Oryza sativa Early nodulin-like protein 18 (ENODL18) [A3BEP8]

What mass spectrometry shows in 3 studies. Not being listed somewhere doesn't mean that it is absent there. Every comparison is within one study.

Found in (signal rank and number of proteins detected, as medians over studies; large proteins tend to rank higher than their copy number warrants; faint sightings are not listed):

seed: no. 1200 of 6000 (1 study)
leaf (Oryza sativa with Magnaporthe oryzae): no. 1000 of 1600 (1 study)
leaf: no. 3300 of 7500 (3 studies, 1700 to 5200)

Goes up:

150 mM NaCl (12 h) vs untreated — leaves of two-week-old hydroponically grown rice plants — 1.7× (n=3)

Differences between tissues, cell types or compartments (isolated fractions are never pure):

seed vs leaf — Oryza sativa — 8× higher (n=3)